# SMIM26 Small integral membrane protein 26 in Sus scrofa

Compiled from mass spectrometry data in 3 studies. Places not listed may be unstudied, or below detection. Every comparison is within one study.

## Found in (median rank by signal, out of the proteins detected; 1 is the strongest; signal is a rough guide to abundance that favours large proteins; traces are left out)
- left atrium [no. 3300 of 5200 (1 study)]
- right atrium [no. 3600 of 5200 (1 study)]
- anterior pituitary cells [no. 4200 of 6400 (1 study)]
- pancreatic ductal organoids [no. 5500 of 8300 (1 study)]